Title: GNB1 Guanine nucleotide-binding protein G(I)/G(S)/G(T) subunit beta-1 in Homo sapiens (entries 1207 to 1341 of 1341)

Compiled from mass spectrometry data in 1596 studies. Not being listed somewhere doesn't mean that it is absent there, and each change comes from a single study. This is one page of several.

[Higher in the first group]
MVA infection (4 h) vs mock-infected (4 h) [PMA-differentiated human THP-1 macrophages]: 1.3× (n=2)
MVA infection (12 h) vs mock-infected (12 h) [PMA-differentiated human THP-1 macrophages]: 1.6× (n=2)
MVA infection with cytosine arabinoside (12 h) vs mock-infected (12 h) [PMA-differentiated human THP-1 macrophages]: 1.6× (n=2)
DON vs untreated [human U937 promonocytic cells]: 1.3× (n=3)
DON plus prostratin vs untreated [human U937 promonocytic cells]: 1.4× (n=3)

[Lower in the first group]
CR-1-31-B (10 nM, 36 h) vs DMSO [BRAF-inhibitor-resistant human A375R melanoma cells selected with PLX4032]: 1.5× (n=4)
ulcerative colitis affected area vs control [ascending colon biopsies from pediatric patients]: 1.5× (n=30)
SARS-CoV-2 infection vs mock [primary human brain astrocytes cultured from healthy cortical tissue]: 1.4× (n=3)
EBV infection (2 days) vs uninfected [primary B cells isolated from human peripheral blood and cultured]: 1.3× (n=3)
EBV infection (4 days) vs uninfected [primary B cells isolated from human peripheral blood and cultured]: 1.7× (n=3)
EBV infection (7 days) vs uninfected [primary B cells isolated from human peripheral blood and cultured]: 1.7× (n=3)
EBV infection (14 days) vs uninfected [primary B cells isolated from human peripheral blood and cultured]: 1.5× (n=3)
EBV infection (28 days) vs uninfected [primary B cells isolated from human peripheral blood and cultured]: 1.3× (n=3)
bone marrow (immature) reticulocytes vs circulating reticulocytes [human bone marrow reticulocytes vs human circulating reticulocytes isolated from peripheral blood]: quantified only in circulating reticulocytes (n=4)
triple-negative breast tumor vs matched adjacent non-tumor tissue [surgically resected breast tissue from patients with triple-negative breast cancer]: 1.6× (n=9)
ERRα shRNA knockdown vs control shRNA [human Caki-1 clear cell renal carcinoma cells]: 1.7× (n=3)
schizophrenia patient-derived vs healthy control-derived [cerebral organoids (35-40 days in vitro) differentiated from human induced pluripotent stem cells]: 1.3× (n=8)
colorectal cancer tumor vs adjacent normal tissue [colon tissue from colorectal cancer patients]: 1.5× (n=45)
wild-type anastellin (30 µM, 24 h) vs untreated [conditioned basal media from primary human coronary artery smooth muscle cells]: 2.9× (n=3)
L37AY40A mutant anastellin (30 µM, 24 h) vs untreated [conditioned basal media from primary human coronary artery smooth muscle cells]: 2.5× (n=3)
FAM134C-GFP rescue vs double knockout without rescue [human H9 embryonic stem cell-derived induced neurons at day 12 of differentiation]: 1.6× (n=3)
iPSC 201B7 vs parental dermal fibroblasts [human induced pluripotent stem cells 201B7 vs human dermal fibroblasts HDF1388 in culture]: 1.8× (n=3)
JC polyomavirus infection (day 14) vs mock infection [small extracellular vesicles from the supernatant of human iPSC-derived astrocytes]: 1.8× (n=4)
JC polyomavirus infection (day 28) vs mock infection [small extracellular vesicles from the supernatant of human iPSC-derived astrocytes]: 2.5× (n=4)
chronic BRAF-inhibitor resistant vs parental, both DMSO-treated [human K029A melanoma cells]: 1.3× (n=3)
LNCaP prostate cancer cells vs benign RWPE-1 cells, both in MEM [human LNCaP prostate cancer cells vs human RWPE-1 benign prostate epithelial cells]: 2.7× (n=3)
lung adenocarcinoma vs matched adjacent normal lung [surgically resected lung tissue from lung adenocarcinoma patients]: 2.8× (n=22)
lung tumor vs normal tumor-adjacent tissue [lung tissue of non-small cell lung cancer patients]: 1.9× (n=25)
fibrotic uninvolved airways vs non-fibrotic control airways [airway cells laser-microdissected from human lung tissue sections]: 2.1× (n=6)
fibrotic honeycomb airways vs non-fibrotic control airways [airway cells laser-microdissected from human lung tissue sections]: 2× (n=6)
FGF2 (24 h) vs control [human MCF-7 breast cancer cells]: 1.6× (n=3)
FGF4 (24 h) vs control [human MCF-7 breast cancer cells]: 1.5× (n=3)
signet ring carcinoma cells vs non-cancerous epithelial cells [laser-microdissected cells from formalin-fixed prostate tissue of a patient with signet ring cell carcinoma]: 1.9× (n=3)
temozolomide for 6 days vs untreated [human U251 glioblastoma cells under continuous temozolomide treatment]: 17× (n=5)
temozolomide for 10 days vs untreated [human U251 glioblastoma cells under continuous temozolomide treatment]: 3× (n=5)
recipients 4 weeks after transplantation vs donors before transplantation [urine of people in living kidney transplantation]: 1.8× (n=23)
recipients 1 year after transplantation vs donors before transplantation [urine of people in living kidney transplantation]: 2.2× (n=4)
etoposide-resistant WERI-ETOR vs parental WERI-RB1 [human WERI-RB1 retinoblastoma cells]: 1.5× (n=5)

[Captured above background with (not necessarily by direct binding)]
HA-ATL3 pull-down vs HA tag alone, mock-infected [anti-HA pull-downs from human A549 cells constitutively expressing HA-tagged proteins]: 3.7× (n=4)
HA-calnexin pull-down vs HA tag alone, mock-infected [anti-HA pull-downs from human A549 cells constitutively expressing HA-tagged proteins]: 9.9× (n=4)
extracellular vesicles vs conditioned medium [extracellular vesicles from primary human adipose-derived stem/stromal cells cultured in serum-free medium vs conditioned medium of primary human adipose-derived stem/stromal cells cultured in serum-free medium]: quantified only in ASC vesicles (n=3)
CLN3-HA pull-down in complete medium vs control pull-down [anti-HA immunoprecipitates from human ARPE19 cells with doxycycline-inducible CLN3-HA]: 5.2× (n=3)
CLN3-HA pull-down under starvation vs control pull-down [anti-HA immunoprecipitates from human ARPE19 cells with doxycycline-inducible CLN3-HA]: 4.3× (n=3)
COA7-Flag pull-down vs wild-type control, Triton X-100 [anti-FLAG pull-downs from human cultured cells]: 3.4× (n=3)
Sid bait pull-down vs resin without bait, monensin-treated cells [Sid-bait resin pull-downs from human cultured cells]: quantified only in monensin, Sid (n=3)
extracellular vesicles vs conditioned medium [extracellular vesicles from primary human dermal fibroblasts cultured in serum-free medium vs conditioned medium of primary human dermal fibroblasts cultured in serum-free medium]: quantified only in DF vesicles (n=3)
BirA-ADAR1 p110 EAA mutant vs BirA-GFP, untreated [BioID proximity-labeling pull-downs from human Flp-In T-REx 293 cells]: quantified only in p110 EAA untreated (n=3)
BirA-ADAR1 p110 EAA mutant vs BirA-GFP, both interferon alpha 2a treated [BioID proximity-labeling pull-downs from human Flp-In T-REx 293 cells]: quantified only in p110 EAA IFN (n=3)
IQGAP3 promoter region 1 DNA pull-down vs control pull-down [biotinylated DNA pull-downs from nuclear extracts of human glioblastoma stem cells]: 5.6× (n=2)
IQGAP3 promoter region 2 DNA pull-down vs control pull-down [biotinylated DNA pull-downs from nuclear extracts of human glioblastoma stem cells]: 5.6× (n=2)
wild-type Sec61b pull-down vs control pull-down [Sec61b pull-downs from human HEK293 cells]: 22× (n=2)
wild-type Sec61b pull-down with ER stress-inducing drug vs control pull-down [Sec61b pull-downs from human HEK293 cells]: 8.6× (n=2)
Drp1 nanotrap D7 pull-down vs GFP-Trap control [anti-Drp1 nanotrap and GFP-Trap pull-downs from soluble lysates of human HEK293 cells]: quantified only in D7 nanotrap (n=3)
EGFP-MAST1 truncation mast27 pull-down vs EGFP alone [GFP-Trap pull-downs from human HEK293 cells overexpressing EGFP-tagged constructs]: 9.5× (n=3)
MAGOH-Δ37 pull-down vs anti-FLAG control [anti-FLAG pull-downs from human HEK-293 cells]: 2.3× (n=3)
HA-CCDC127 pull-down vs mock, both in FAM136A knockout cells [anti-HA immunoprecipitates from human HEK293 Flp-In T-REx FAM136A knockout cells grown on glucose]: quantified only in HA-CCDC127 (n=4)
CPOX-HA pull-down vs mock [anti-HA pull-downs from human HEK293 cells]: 2× (n=4)
FAM134C homodimer pull-down vs Venus fragments alone [anti-GFP pull-downs from human HEK293T cells transiently expressing split-Venus fragments]: 2.1× (n=3)
EGFP-SEPT6-4KR with RID-WT pull-down vs empty vector control [anti-EGFP pull-downs from human HEK293T cells]: 2.1× (n=3)
FLAG-USP19 pull-down vs FLAG-MXRA8 pull-down [anti-FLAG pull-downs from human HEK293T cells]: 2.5× (n=4)
FLAG-TMEM106B K3A/K14A pull-down vs negative control [anti-FLAG pull-downs from human HEK293T cells transiently transfected with 3xFLAG-TMEM106B]: 2.2× (n=3)
MCP-BEL1-VP16x2 pull-down vs unfused MCP pull-down [anti-FLAG pull-downs from human HEK293T cells expressing dCas9 and a CXCR4-targeting gRNA]: quantified only in BEL1-VP16x2 (n=4)
MCP-VP16x2-BEL1 pull-down vs unfused MCP pull-down [anti-FLAG pull-downs from human HEK293T cells expressing dCas9 and a CXCR4-targeting gRNA]: quantified only in VP16x2-BEL1 (n=4)
MCP-E1A-HSF1-MLLx3 pull-down vs unfused MCP pull-down [anti-FLAG pull-downs from human HEK293T cells expressing dCas9 and a CXCR4-targeting gRNA]: quantified only in E1A-HSF1-MLLx3 (n=4)
MCP-VIRF2-ICP4-11-MLLx3 pull-down vs unfused MCP pull-down [anti-FLAG pull-downs from human HEK293T cells expressing dCas9 and a CXCR4-targeting gRNA]: quantified only in VIRF2-ICP4-MLLx3 (n=4)
PRICKLE2 miniTurboID vs miniTurboID alone [streptavidin pull-downs of biotinylated proteins from human HEK293 T-REx cells expressing miniTurboID-V5]: 3× (n=5)
PRICKLE3 miniTurboID vs miniTurboID alone [streptavidin pull-downs of biotinylated proteins from human HEK293 T-REx cells expressing miniTurboID-V5]: 3.3× (n=5)
anti-AAK1 IP from wild-type vs AAK1 knockout cells [anti-AAK1 immunoprecipitates from human hTERT RPE1 cells]: 4.9× (n=4)
EV RNA-tagged pull-down vs control, 3 h co-incubation [RNA-binding protein pull-downs from human Jurkat T cells co-incubated with EVs from RBE cells]: 4.6× (n=3)
EV RNA-tagged pull-down vs control, 5 h co-incubation [RNA-binding protein pull-downs from human Jurkat T cells co-incubated with EVs from RBE cells]: 4.4× (n=3)
V5-CT45 pull-down vs V5 alone [anti-V5 pull-downs from human OVCAR5 ovarian cancer cells]: 3.5× (n=3)
endocytosed biotinylated capture vs control capture, hypoxia [streptavidin pull-downs from patient-derived glioblastoma culture U3017MG]: 7.1× (n=3)
HA-FLAG-CCNF pull-down vs HA-FLAG-TBC1D7 pull-down [anti-HA pull-downs from human SH-SY5Y cells stably expressing HA-FLAG-tagged proteins]: 3× (n=3)
anti-phospho-STAT3 (Y705) pull-down vs IgG control pull-down, scrambled siRNA [pull-downs from human primary CD4+ T cells differentiated in culture into Th17 cells]: quantified only in Scrambled pSTAT3 (n=4)
TurboID-RPA2 with blue light vs TurboID-mCherry-Cry2 with blue light [streptavidin pull-downs of biotinylated proteins from human U-2 OS cells expressing TurboID-RPA2-mCherry-Cry2 vs streptavidin pull-downs of biotinylated proteins from human U-2 OS cells expressing TurboID-mCherry-Cry2]: 2.3× (n=6, technical repeats)
biotin-labelled surface pull-down vs no-biotin control [surface-biotinylated proteins from human U-87 MG glioblastoma cells]: quantified only in U87 biotin (n=3)
endocytosed biotinylated capture vs control capture, normoxia [streptavidin pull-downs from human U87MG glioma cells]: 2.4× (n=3)
Cav-1 pull-down vs IgG isotype control pull-down [anti-Cav-1 pull-downs from human XG-21 myeloma cells vs anti-IgG isotype control pull-downs from human XG-21 myeloma cells]: 2.2× (n=5)

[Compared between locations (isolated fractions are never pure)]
embryonal carcinoma cells vs foreskin fibroblasts [Homo sapiens]: 2.1× lower (n=3)
late vs early endosomes, infected without amphotericin B [Homo sapiens A549 cells]: 1.6× higher (n=3)
adipocyte-fraction EVs vs stromal vascular fraction EVs [Homo sapiens extracellular vesicles]: 2.6× higher (n=11)
EV-rich SEC fraction vs bulk protein SEC fraction [Homo sapiens ascites]: 6.4× higher (n=12)
density fraction 4 (endo-lysosomal-enriched EVs) vs fraction 1 (plasma membrane-enriched EVs) [extracellular vesicles isolated by density gradient from postmortem brain tissue of individuals with Alzheimer's disease]: 2.1× lower (n=8)
density fraction 7 (mitochondria-enriched EVs) vs fraction 4 (endo-lysosomal-enriched EVs) [extracellular vesicles isolated by density gradient from postmortem brain tissue of individuals with Alzheimer's disease]: 1.6× lower (n=8)
density fraction 8 vs fraction 1 [extracellular vesicles isolated by density gradient from postmortem brain tissue of individuals with Alzheimer's disease]: 3.4× lower (n=5)
immune-enriched vs tumor-enriched cellular neighborhood [archival FFPE triple-negative breast cancer tissue, laser-microdissected cellular neighborhoods]: 1.7× higher (n=4)
P1 subpopulation vs unfractionated bulk sEVs [Homo sapiens cardiac progenitor cells extracellular vesicles]: 2.5× higher (n=4)
P1 vs P2 subpopulation [small extracellular vesicles from human cardiac progenitor cell cultures, SEC-separated]: 3.5× higher (n=4)
membrane/organelle fraction vs cytosol, resting cells [Homo sapiens CD4+ T cells]: 3.2× higher (n=3)
artery vs adjacent parenchyma, non-demented control [Homo sapiens]: 2.7× lower (n=4)
isolated cerebral vessels vs bulk cortical tissue [cortical brain tissue of healthy adult humans]: 3.4× lower (n=4)
DCX-YFP high vs DCX-YFP negative cells, time point 1 [FACS-sorted cells from human cerebral organoids carrying a DCX-YFP reporter]: 2.6× higher (n=3)
DCX-YFP positive vs negative cells, time point 2 [FACS-sorted cells from human cerebral organoids carrying a DCX-YFP reporter]: 7.4× higher (n=3)
nucleus vs cytoplasm in mock-infected cells [Homo sapiens cultured cells]: 9.9× higher (n=4)
exomeres vs extracellular vesicle pellet, 2D culture [conditioned medium of human DiFi colorectal cancer cells]: 5.5× lower (n=3)
supermeres vs extracellular vesicle pellet, 2D culture [conditioned medium of human DiFi colorectal cancer cells]: quantified only in EV pellet 2D (n=3)
exomeres vs extracellular vesicle pellet, 3D culture [conditioned medium of human DiFi colorectal cancer cells]: quantified only in EV pellet 3D (n=3)
supermeres vs extracellular vesicle pellet, 3D culture [conditioned medium of human DiFi colorectal cancer cells]: quantified only in EV pellet 3D (n=3)
non-vesicular fraction vs small EVs [conditioned medium of human DiFi colorectal cancer cells grown in a 3D hollow-fiber bioreactor]: quantified only in Small EVs (n=4)
embryonic stem cells vs foreskin fibroblasts [Homo sapiens]: 1.8× lower (n=3)
epithelium overlying fibroblastic foci vs IPF alveoli [laser-capture microdissected formalin-fixed lung tissue from humans]: 1.6× lower (n=11)
fibroblastic foci vs IPF alveoli [laser-capture microdissected formalin-fixed lung tissue from humans]: 1.6× higher (n=12)
fibroblasts vs iPSCs [Homo sapiens]: 1.4× higher (n=3)
nuclear vs cytoplasmic fraction, mock-infected [Homo sapiens foreskin fibroblasts]: 13× higher (n=3)
tumor cell regions vs cancer-associated fibroblast regions [Homo sapiens]: 1.9× lower (n=3)
plasma membrane vs crude membrane in HBMEC/ciB cells [Homo sapiens HBMEC/ciB cells]: 1.8× higher (n=3)
plasma membrane vs crude membrane in hCMEC/D3 cells [Homo sapiens hCMEC/D3 cells]: 1.9× higher (n=3)
plasma membrane vs whole cell lysate [Homo sapiens HEK293 cells]: 19× higher (n=3)
nuclear fraction vs cytoplasmic fraction [Homo sapiens HEK293F cells]: 2.7× higher (n=4)
microsomes vs cell lysate [human HEK293T cells expressing cleavable epitope-tagged REEP5]: 2× higher (n=3)
hepatic stellate cells vs hepatocytes [Homo sapiens]: 2× higher (n=3)
30,000 g pellet vs 10,000 g pellet [extracellular vesicles from conditioned medium of human Jurkat cells]: 1.8× higher (n=3)
100,000 g pellet vs 10,000 g pellet [extracellular vesicles from conditioned medium of human Jurkat cells]: 2.4× higher (n=3)
KURAMOCHI vs OVSAHO cells [Homo sapiens]: 3.7× higher (n=6)
KURAMOCHI vs NIHOVCAR3 cells [Homo sapiens]: 1.6× higher (n=6)
KURAMOCHI vs CAOV3 cells [Homo sapiens]: 2.1× higher (n=6)
low-density vs normal-density neutrophils, both from G-CSF-treated donors [Homo sapiens]: 2× lower (n=6)
MDA-MB-231 exosomes vs MCF7 exosomes [Homo sapiens extracellular vesicles]: 2.2× lower (n=4)
extracellular vesicle fraction vs soluble factor fraction [serum-free conditioned medium of human MRC5 lung fibroblasts]: 8.2× higher (n=5)
nucleus vs cytosol [human neural stem cells]: 1.5× higher (n=4)
RKO cells vs iPSCs [Homo sapiens]: 1.9× lower (n=3)
skull vs pelvis [Homo sapiens]: 1.8× lower (n=15)
subacromial bursa vs supraspinatus tendon [Homo sapiens]: 1.8× higher (n=7)
small extracellular vesicles vs cell lysate [human SW480 colorectal cancer cells]: 15× higher (n=3)
large extracellular vesicles vs cell lysate [human SW480 colorectal cancer cells]: 15× higher (n=3)
small membrane-bound remnants vs cell lysate [human SW480 colorectal cancer cells]: 6.2× higher (n=3)
small extracellular vesicles vs cell lysate [human SW620 colorectal cancer cells]: 19× higher (n=3)
large extracellular vesicles vs cell lysate [human SW620 colorectal cancer cells]: 21× higher (n=3)
small membrane-bound remnants vs cell lysate [human SW620 colorectal cancer cells]: 8.6× higher (n=3)
extracellular vesicles vs whole cell lysate [Homo sapiens trophectoderm stem cells]: 20× higher (n=6)
whole adipose tissue vs stromal vascular fraction [Homo sapiens]: 1.5× higher (n=7)
purified myelin vs white matter homogenate [Homo sapiens white matter]: 1.7× higher (n=2)

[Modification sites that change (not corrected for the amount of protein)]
S2 phosphorylation (P62873): vvDD-IL2 vaccinia virus infection vs mock [human PANC-1 pancreatic carcinoma cells]: 1.4× higher (n=4)
S31 phosphorylation (P62873): 10% serum (10 min) vs untreated [human cardiac myocytes (HCM) in culture]: 8.2× lower (n=4)
S31 phosphorylation (P62873): 10% serum (10 min) vs untreated [human ML-1 cells]: 1.8× lower (n=4)